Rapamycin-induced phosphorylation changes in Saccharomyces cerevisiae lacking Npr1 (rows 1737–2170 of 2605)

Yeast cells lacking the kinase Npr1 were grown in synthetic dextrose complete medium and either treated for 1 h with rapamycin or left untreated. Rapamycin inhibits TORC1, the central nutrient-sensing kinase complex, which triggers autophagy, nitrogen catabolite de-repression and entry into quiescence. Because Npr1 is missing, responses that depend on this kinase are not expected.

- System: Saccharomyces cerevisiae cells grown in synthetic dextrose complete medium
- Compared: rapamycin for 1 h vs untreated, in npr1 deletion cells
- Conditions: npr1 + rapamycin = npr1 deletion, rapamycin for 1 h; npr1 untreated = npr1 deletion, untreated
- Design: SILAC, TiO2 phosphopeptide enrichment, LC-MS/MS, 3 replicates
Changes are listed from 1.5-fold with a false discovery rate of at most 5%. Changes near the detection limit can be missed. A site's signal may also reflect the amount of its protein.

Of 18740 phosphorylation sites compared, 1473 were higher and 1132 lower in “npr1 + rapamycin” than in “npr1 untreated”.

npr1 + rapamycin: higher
- YJL016W S519 [P47072] [1.8-fold]
- PBP2 T13 [P38151] [1.8-fold]
- TCO89 T266 [Q08921] [1.8-fold]
- MGA1 S209 [P53050] [1.8-fold]
- HRK1 T120 [Q08732] [1.8-fold]
- GOR1 T31 [P53839] [1.8-fold]
- PAM1 S368 [P37304] [1.8-fold]
- SRO9 S39 [P25567] [1.8-fold]
- BRO1 S715 [P48582] [1.8-fold]
- PAM1 S581 [P37304] [1.8-fold]
- SRC1 T394 [Q03707] [1.8-fold]
- TFB1 T143 [P32776] [1.8-fold]
- GAT1 S390 [P43574] [1.8-fold]
- TSL1 S53 [P38427] [1.8-fold]
- TDA1 S507 [Q03533] [1.8-fold]
- MET31 S46 [Q03081] [1.8-fold]
- BOP2 S383 [Q06150] [1.8-fold]
- RPH1 S459 [P39956] [1.8-fold]
- PSP2 S150 [P50109] [1.8-fold]
- GGA1 S406 [Q06336] [1.8-fold]
- YNL095C T330 [P53932] [1.8-fold]
- SDS24 T90 [P38314] [1.8-fold]
- MSN4 S537 [P33749] [1.8-fold]
- ADD37 T70 [Q03233] [1.8-fold]
- PDR5 S103 [P33302] [1.8-fold]
- GPD1 S24 [Q00055] [1.8-fold]
- STB2 S29 [P46679] [1.8-fold]
- UGA1 S21 [P17649] [1.8-fold]
- YBR287W S233 [P38355] [1.8-fold]
- FUN30 S567 [P31380] [1.8-fold]
- PTK2 S726 [P47116] [1.8-fold]
- DSF2 S249 [P38213] [1.8-fold]
- HAA1 S622 [Q12753] [1.8-fold]
- SBP1 T230 [P10080] [1.8-fold]
- YLR257W S7 [Q06146] [1.8-fold]
- MDV1 S2 [P47025] [1.8-fold]
- TDA1 S509 [Q03533] [1.8-fold]
- EGD1 T151 [Q02642] [1.8-fold]
- EDE1 T631 [P34216] [1.8-fold]
- BOI2 S375 [P39969] [1.8-fold]
- PFK1 S6 [P16861] [1.8-fold]
- PRS5 S149 [Q12265] [1.8-fold]
- VSB1 S842 [P53273] [1.8-fold]
- ORC4 S9 [P54791] [1.8-fold]
- GPC1 S403 [P48236] [1.8-fold]
- SWI4 T458 [P25302] [1.8-fold]
- SAT4 T68 [P25333] [1.8-fold]
- HER1 S277 [Q12276] [1.8-fold]
- SMF3 T425 [Q12078] [1.8-fold]
- CYK3 S313 [Q07533] [1.8-fold]
- TPO1 T52 [Q07824] [1.8-fold]
- YRR1 S155 [Q12172] [1.8-fold]
- ECM32 S212 [P32644] [1.8-fold]
- VHS3 S196 [Q08438] [1.8-fold]
- EDE1 T237 [P34216] [1.8-fold]
- SRO9 S55 [P25567] [1.8-fold]
- GCR1 S449 [P07261] [1.8-fold]
- APL3 S706 [P38065] [1.8-fold]
- RTK1 S17 [Q12100] [1.8-fold]
- MFB1 T265 [Q04922] [1.8-fold]
- MCM3 T227 [P24279] [1.8-fold]
- NUR1 S417 [Q12066] [1.8-fold]
- BRO1 T712 [P48582] [1.8-fold]
- BNS1 S90 [P50084] [1.8-fold]
- EAP1 T372 [P36041] [1.8-fold]
- YBR138C T85 [P38277] [1.8-fold]
- SIR4 S274 [P11978] [1.8-fold]
- ALR1 S221 [Q08269] [1.8-fold]
- SYH1 S648 [Q02875] [1.8-fold]
- MTC1 S36 [P47018] [1.8-fold]
- LDB19 S240 [Q12502] [1.8-fold]
- IGD1 S95 [P43598] [1.8-fold]
- ROX1 S266 [P25042] [1.8-fold]
- YBR225W T146 [P38321] [1.8-fold]
- EAF1 T971 [Q06337] [1.8-fold]
- GPP1 S116 [P41277] [1.8-fold]
- GPP2 S116 [P40106] [1.8-fold]
- SEC16 T595 [P48415] [1.8-fold]
- YDR239C S283 [Q03780] [1.8-fold]
- ESA1 T104 [Q08649] [1.8-fold]
- SRL3 S212 [P36167] [1.8-fold]
- PTR2 S597 [P32901] [1.8-fold]
- RPL3 S207 and/or T221 [P14126] [1.8-fold]
- MYO1 S1040 [P08964] [1.7-fold]
- VNX1 S336 [P42839] [1.7-fold]
- SBE22 S178 [P38814] [1.7-fold]
- EDE1 T238 [P34216] [1.7-fold]
- PSK1 S649 [P31374] [1.7-fold]
- PTR2 S45 [P32901] [1.7-fold]
- IQG1 T264 [Q12280] [1.7-fold]
- PTI1 S268 [P39927] [1.7-fold]
- PAN1 T1256 [P32521] [1.7-fold]
- CHO1 T54 [P08456] [1.7-fold]
- MOT2 T543 [P34909] [1.7-fold]
- DNF3 S621 [Q12674] [1.7-fold]
- UME6 T99 [P39001] [1.7-fold]
- AIM21 T84 [P40563] [1.7-fold]
- YHR097C S221 [P38809] [1.7-fold]
- CBF2 S559 [P32504] [1.7-fold]
- PIK1 S605 [P39104] [1.7-fold]
- RSC1 S631 [P53236] [1.7-fold]
- CRM2 S751 [Q12275] [1.7-fold]
- MCH4 T76 [Q08268] [1.7-fold]
- PIL1 S41 [P53252] [1.7-fold]
- BFR1 S315 [P38934] [1.7-fold]
- NTH1 S402 [P32356] [1.7-fold]
- AIM44 S407 [Q99299] [1.7-fold]
- ICS2 S30 [P38284] [1.7-fold]
- NSP1 S811 [P14907] [1.7-fold]
- PEX5 S180 [P35056] [1.7-fold]
- UBX7 S372 [P38349] [1.7-fold]
- CDS1 S40 [P38221] [1.7-fold]
- RAD16 T85 [P31244] [1.7-fold]
- INO80 S1473 [P53115] [1.7-fold]
- RTG3 S256 [P38165] [1.7-fold]
- VNX1 S30 [P42839] [1.7-fold]
- MSC3 S389 [Q05812] [1.7-fold]
- PCT1 S360 [P13259] [1.7-fold]
- RAD18 S153 [P10862] [1.7-fold]
- HER1 S1200 [Q12276] [1.7-fold]
- IRC8 S811 [P47046] [1.7-fold]
- KIN1 S23 [P13185] [1.7-fold]
- PEX30 S420 [Q06169] [1.7-fold]
- IBD2 T211 [P53892] [1.7-fold]
- PRM5 S166 [P40476] [1.7-fold]
- SCP160 T50 [P06105] [1.7-fold]
- EAF1 S841 [Q06337] [1.7-fold]
- TDA1 S525 [Q03533] [1.7-fold]
- CAR2 S2 [P07991] [1.7-fold]
- MRE11 S560 [P32829] [1.7-fold]
- ALK1 S356 [P43633] [1.7-fold]
- ESC1 S532 [Q03661] [1.7-fold]
- BNI5 S194 [P53890] [1.7-fold]
- CSE4 S22 [P36012] [1.7-fold]
- PAL1 T323 [Q05518] [1.7-fold]
- AZF1 S325 [P41696] [1.7-fold]
- HAP2 T265 [P06774] [1.7-fold]
- UGP1 S79 [P32861] [1.7-fold]
- BBC1 T850 [P47068] [1.7-fold]
- PTC1 S133 [P35182] [1.7-fold]
- DOT5 T30 [P40553] [1.7-fold]
- YGR237C T638 [P50089] [1.7-fold]
- CAF4 T134 [P36130] [1.7-fold]
- TDA1 S522 [Q03533] [1.7-fold]
- ATG19 S243 [P35193] [1.7-fold]
- ESBP6 T67 [P53918] [1.7-fold]
- AIR2 T12 [Q12476] [1.7-fold]
- DUR1,2 S803 [P32528] [1.7-fold]
- CTF18 S676 [P49956] [1.7-fold]
- UBP5 T380 [P39944] [1.7-fold]
- MPM1 S199 [P40364] [1.7-fold]
- NUP60 T451 [P39705] [1.7-fold]
- ADD37 T69 [Q03233] [1.7-fold]
- COA4 S2 [Q05809] [1.7-fold]
- YBR085C-A S18 [O43137] [1.7-fold]
- SEG1 S875 [Q04279] [1.7-fold]
- SDS24 S439 [P38314] [1.7-fold]
- WSC4 S498 [P38739] [1.7-fold]
- NTH1 T217 [P32356] [1.7-fold]
- BOI1 S104 [P38041] [1.7-fold]
- PIK1 T608 [P39104] [1.7-fold]
- PIN4 T512 [P34217] [1.7-fold]
- ACE2 T422 [P21192] [1.7-fold]
- YEL043W S913 [P32618] [1.7-fold]
- MSN4 T479 [P33749] [1.7-fold]
- EUC1 T188 [Q04461] [1.7-fold]
- CUZ1 S90 [P53899] [1.7-fold]
- PRS4 S5 [P38063] [1.7-fold]
- KKQ8 S37 [P36004] [1.7-fold]
- ORM2 S15 [Q06144] [1.7-fold]
- CDC31 T128 [P06704] [1.7-fold]
- ECM30 S1056 [Q06673] [1.7-fold]
- GIP3 S249 [Q03016] [1.7-fold]
- MTC1 S2 [P47018] [1.7-fold]
- SQS1 S264 [P53866] [1.7-fold]
- VTA1 S67 [Q06263] [1.7-fold]
- ASH1 S149 [P34233] [1.7-fold]
- LIP1 T5 [Q03579] [1.7-fold]
- VTS1 S168 [Q08831] [1.7-fold]
- STU2 S825 [P46675] [1.7-fold]
- TDA1 S380 [Q03533] [1.7-fold]
- BGL2 S145 [P15703] [1.7-fold]
- TFA2 S106 [P36145] [1.7-fold]
- ROG3 S537 [P43602] [1.7-fold]
- CYC8 S429 [P14922] [1.7-fold]
- SPT20 T516 [P50875] [1.7-fold]
- YNR014W S197 [P53719] [1.7-fold]
- SEF1 T267 [P34228] [1.7-fold]
- AIM21 T40 [P40563] [1.7-fold]
- UME6 S276 [P39001] [1.7-fold]
- RME1 S2 [P32338] [1.7-fold]
- OAF1 S949 [P39720] [1.7-fold]
- VID30 S147 [P53076] [1.7-fold]
- LAM5 S149 [P43560] [1.7-fold]
- ATG22 S281 [P25568] [1.7-fold]
- SBP1 T91 [P10080] [1.7-fold]
- INP52 S152 [P50942] [1.7-fold]
- VID27 S170 [P40157] [1.7-fold]
- RSR1 S190 [P13856] [1.7-fold]
- YAP6 S34 [Q03935] [1.7-fold]
- YGR127W S301 [P53275] [1.7-fold]
- TRS120 S354 [Q04183] [1.7-fold]
- PEP8 S216 [P40335] [1.7-fold]
- VPS74 T45 [Q06385] [1.7-fold]
- SFB3 S110 [P38810] [1.7-fold]
- HOS4 T700 [P40480] [1.7-fold]
- SRO77 S293 [P38163] [1.7-fold]
- YPK2 S669 [P18961] [1.7-fold]
- VPS27 S548 [P40343] [1.7-fold]
- PTR2 Y601 [P32901] [1.7-fold]
- EFR3 S570 [Q03653] [1.7-fold]
- KKQ8 S241 [P36004] [1.7-fold]
- WHI4 S487 [Q07655] [1.7-fold]
- YMR295C S28 [Q03559] [1.7-fold]
- SPS2 T225 [P08459] [1.7-fold]
- EXO84 T69 [P38261] [1.7-fold]
- YHR097C T225 [P38809] [1.7-fold]

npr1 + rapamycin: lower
- VFA1 S119 [P40080] [1.6-fold]
- ALY2 S586 [P47029] [1.6-fold]
- PHD1 S66 [P36093] [1.6-fold]
- GIN4 S453 [Q12263] [1.6-fold]
- LCB3 T16 [P47013] [1.6-fold]
- TIF5 S138 [P38431] [1.6-fold]
- BUB1 S539 [P41695] [1.6-fold]
- SKG6 S659 [P32900] [1.6-fold]
- TPS3 S56 [P38426] [1.6-fold]
- MSB1 S584 [P21339] [1.6-fold]
- SST2 S592 [P11972] [1.6-fold]
- SAH1 S186 [P39954] [1.6-fold]
- NTE1 S739 [Q04958] [1.6-fold]
- FIR1 S73 [P40020] [1.6-fold]
- HSL1 S1381 [P34244] [1.6-fold]
- SLA1 S449 [P32790] [1.6-fold]
- KRI1 S35 [P42846] [1.6-fold]
- MCM3 T798 [P24279] [1.6-fold]
- SPT21 S454 [P35209] [1.6-fold]
- PRE8 S6 [P23639] [1.6-fold]
- CDC6 T7 [P09119] [1.6-fold]
- SFT1 S7 [P43682] [1.6-fold]
- MSB1 S1132 [P21339] [1.6-fold]
- SIS2 S47 [P36024] [1.6-fold]
- BOI2 S648 [P39969] [1.6-fold]
- SFL1 S733 [P20134] [1.6-fold]
- PBS2 S111 [P08018] [1.6-fold]
- KEL1 S494 [P38853] [1.6-fold]
- PUF4 S241 [P25339] [1.6-fold]
- RHO5 S72 [P53879] [1.6-fold]
- GIP4 S501 [P39732] [1.6-fold]
- PTP3 S67 [P40048] [1.6-fold]
- SEO1 S588 [P39709] [1.6-fold]
- BOI2 T641 [P39969] [1.6-fold]
- BOI2 S643 [P39969] [1.6-fold]
- RTG3 S246 [P38165] [1.6-fold]
- CHS3 S600 [P29465] [1.6-fold]
- SEC7 S215 [P11075] [1.6-fold]
- SGT2 T308 [Q12118] [1.6-fold]
- CAF20 S127 [P12962] [1.6-fold]
- TIF5 T159 [P38431] [1.6-fold]
- NOT3 T431 [P06102] [1.6-fold]
- HOS4 S16 [P40480] [1.6-fold]
- ACC1 S2062 [Q00955] [1.6-fold]
- YGR126W S164 [P53274] [1.6-fold]
- SWI4 S456 [P25302] [1.6-fold]
- LAA2 S276 [P32788] [1.6-fold]
- GNP1 S15 [P48813] [1.6-fold]
- KRE29 T111 [P40026] [1.6-fold]
- FRT1 S366 [Q99332] [1.6-fold]
- KIN2 S48 [P13186] [1.6-fold]
- YFR016C S201 [P43597] [1.6-fold]
- SRL3 T5 [P36167] [1.6-fold]
- MBF1 S12 [O14467] [1.6-fold]
- SIP2 S76 [P34164] [1.6-fold]
- SEC3 S4 [P33332] [1.6-fold]
- PIN4 S640 [P34217] [1.6-fold]
- NUP2 S20 [P32499] [1.6-fold]
- BNI5 T280 [P53890] [1.6-fold]
- KIC1 T645 [P38692] [1.6-fold]
- CAF120 S634 and/or S637 [P53836] [1.6-fold]
- SBH1 S38 [P52870] [1.6-fold]
- IRA1 S497 [P18963] [1.6-fold]
- REG1 S347 [Q00816] [1.6-fold]
- MCM3 S781 [P24279] [1.6-fold]
- SPT21 S359 [P35209] [1.6-fold]
- ECM16 S223 [Q04217] [1.6-fold]
- SLD3 S643 [P53135] [1.6-fold]
- ALR1 S185 [Q08269] [1.6-fold]
- FPK1 S462 [P53739] [1.6-fold]
- PSH1 S300 [Q12161] [1.6-fold]
- ELO2 S336 [P25358] [1.6-fold]
- CKI1 S45 [P20485] [1.6-fold]
- NTE1 S680 [Q04958] [1.6-fold]
- BDF2 S54 [Q07442] [1.6-fold]
- SHP1 S322 [P34223] [1.6-fold]
- MIH1 S543 [P23748] [1.6-fold]
- BAS1 S656 [P22035] [1.6-fold]
- AQR1 S53 [P53943] [1.6-fold]
- SIP1 S131 [P32578] [1.6-fold]
- MKS1 S518 [P34072] [1.6-fold]
- DPH1 S44 [P40487] [1.6-fold]
- FAB1 S3 [P34756] [1.6-fold]
- NUP2 S203 [P32499] [1.6-fold]
- TCB3 S1371 [Q03640] [1.6-fold]
- ECM30 S1105 [Q06673] [1.6-fold]
- RGC1 S765 [Q06108] [1.6-fold]
- TMA7 S49 [Q3E764] [1.6-fold]
- MLF3 S322 [P32047] [1.6-fold]
- TOM40 S11 [P23644] [1.6-fold]
- CBK1 S174 [P53894] [1.6-fold]
- GIP4 S497 [P39732] [1.6-fold]
- PDR12 S52 [Q02785] [1.6-fold]
- TCO89 S275 [Q08921] [1.6-fold]
- PFK26 S795 [P40433] [1.6-fold]
- HXT3 S23 [P32466] [1.6-fold]
- SKN1 S176 [P33336] [1.6-fold]
- NSG1 S37 [P38837] [1.6-fold]
- BUL1 S56 [P48524] [1.6-fold]
- KIN2 T26 [P13186] [1.6-fold]
- MCM7 S155 [P38132] [1.6-fold]
- NOB1 S183 [Q08444] [1.6-fold]
- NPR2 S378 [P39923] [1.6-fold]
- SYH1 S687 [Q02875] [1.6-fold]
- GID12 S405 [Q12027] [1.6-fold]
- SOF1 S165 [P33750] [1.6-fold]
- HCM1 S508 [P25364] [1.6-fold]
- NOT3 T454 [P06102] [1.6-fold]
- BOI2 S489 [P39969] [1.6-fold]
- MDH3 S341 [P32419] [1.6-fold]
- SAS10 S314 [Q12136] [1.6-fold]
- DED1 S58 [P06634] [1.6-fold]
- SLX9 T62 [P53251] [1.6-fold]
- GLO3 S216 [P38682] [1.6-fold]
- PIB2 S124 [P53191] [1.6-fold]
- MSG5 T170 [P38590] [1.6-fold]
- TFC6 S15 [Q06339] [1.6-fold]
- KIC1 S636 [P38692] [1.6-fold]
- PAH1 S773 [P32567] [1.6-fold]
- ALY1 S568 [P36117] [1.6-fold]
- ASK10 S974 [P48361] [1.6-fold]
- BAP2 S10 [P38084] [1.6-fold]
- FUN30 S19 [P31380] [1.6-fold]
- SIS2 S54 [P36024] [1.6-fold]
- YPK9 S184 [Q12697] [1.6-fold]
- SMF1 S524 [P38925] [1.6-fold]
- NOT3 S361 [P06102] [1.6-fold]
- SLN1 S767 [P39928] [1.6-fold]
- BEM2 S115 [P39960] [1.6-fold]
- SIS2 S56 [P36024] [1.6-fold]
- SBE22 S229 [P38814] [1.6-fold]
- MSN2 S629 [P33748] [1.6-fold]
- TCB3 S140 [Q03640] [1.6-fold]
- BZZ1 S476 [P38822] [1.6-fold]
- CLN2 S417 [P20438] [1.6-fold]
- SIN3 S316 [P22579] [1.6-fold]
- AAH1 S266 [P53909] [1.6-fold]
- YOL036W T353 [Q08206] [1.6-fold]
- STP4 S193 [Q07351] [1.6-fold]
- STP1 S64 [Q00947] [1.6-fold]
- NGR1 S459 [P32831] [1.6-fold]
- MCM3 T786 [P24279] [1.6-fold]
- RGC1 S778 [Q06108] [1.6-fold]
- RTC4 S53 [P53850] [1.6-fold]
- FAR1 S361 [P21268] [1.6-fold]
- NOT3 S359 [P06102] [1.6-fold]
- BLM10 S29 [P43583] [1.6-fold]
- ALY2 S582 [P47029] [1.6-fold]
- AVO1 S326 [Q08236] [1.6-fold]
- SAK1 T1128 [P38990] [1.6-fold]
- FCY21 T46 [P40039] [1.6-fold]
- YSP2 S51 and/or S54 [Q06681] [1.6-fold]
- SIR4 S696 [P11978] [1.6-fold]
- TGL1 S492 [P34163] [1.6-fold]
- SAK1 S964 [P38990] [1.6-fold]
- PSH1 S359 [Q12161] [1.6-fold]
- NTH1 S20 [P32356] [1.6-fold]
- TCO89 S267 [Q08921] [1.6-fold]
- VHS3 S219 [Q08438] [1.6-fold]
- YPT1 S174 [P01123] [1.6-fold]
- BOI2 S751 [P39969] [1.5-fold]
- HXT2 T16 [P23585] [1.5-fold]
- RRD1 S385 [P40454] [1.5-fold]
- RLM1 S377 [Q12224] [1.5-fold]
- RRP36 S14 [Q12481] [1.5-fold]
- SWM1 S5 [Q12379] [1.5-fold]
- FHL1 S393 [P39521] [1.5-fold]
- MRD1 S246 [Q06106] [1.5-fold]
- BUL1 S58 [P48524] [1.5-fold]
- SSH4 T483 [P32343] [1.5-fold]
- ORC2 S16 [P32833] [1.5-fold]
- SLD3 S622 [P53135] [1.5-fold]
- AVT4 S70 [P50944] [1.5-fold]
- ESL1 T88 [P40456] [1.5-fold]
- SOK1 S191 [P40317] [1.5-fold]
- YOX1 S340 [P34161] [1.5-fold]
- RPA135 S1122 [P22138] [1.5-fold]
- AQR1 T9 [P53943] [1.5-fold]
- YSP2 T495 [Q06681] [1.5-fold]
- YCR023C S313 [P25351] [1.5-fold]
- AVO1 T292 [Q08236] [1.5-fold]
- IML1 S1293 [P47170] [1.5-fold]
- NOP12 S212 [Q08208] [1.5-fold]
- SLN1 S770 [P39928] [1.5-fold]
- CHA4 S149 [P43634] [1.5-fold]
- TEC1 T273 [P18412] [1.5-fold]
- GBP2 S24 [P25555] [1.5-fold]
- UIP4 S98 [Q08926] [1.5-fold]
- ORC2 S188 [P32833] [1.5-fold]
- MED1 S389 [Q12321] [1.5-fold]
- ERG11 S262 [P10614] [1.5-fold]
- PRE5 S14 [P40302] [1.5-fold]
- CKB1 S2 [P43639] [1.5-fold]
- TIP41 T55 [Q12199] [1.5-fold]
- NOT5 T263 [Q12514] [1.5-fold]
- UAF30 S223 [Q08747] [1.5-fold]
- LHP1 S19 [P33399] [1.5-fold]
- GIN4 S502 [Q12263] [1.5-fold]
- YJL163C S306 [P46996] [1.5-fold]
- GVP36 S116 [P40531] [1.5-fold]
- HRK1 S469 [Q08732] [1.5-fold]
- ROD1 S722 [Q02805] [1.5-fold]
- PYC2 S15 [P32327] [1.5-fold]
- YCT1 S12 and/or S15 [Q12235] [1.5-fold]
- TPO2 S96 [P53283] [1.5-fold]
- YPK3 S505 [P38070] [1.5-fold]
- MRD1 S175 [Q06106] [1.5-fold]
- NSP1 S631 [P14907] [1.5-fold]
- NVJ2 S669 [Q06833] [1.5-fold]
- SHS1 T3 [Q07657] [1.5-fold]
- HRB1 S27 [P38922] [1.5-fold]
- NSE3 S41 [Q05541] [1.5-fold]
- ROK1 S43 [P45818] [1.5-fold]
- SST2 S621 [P11972] [1.5-fold]
- SEC2 S542 [P17065] [1.5-fold]
- YMR102C S234 [Q03177] [1.5-fold]
- EIS1 S744 [Q05050] [1.5-fold]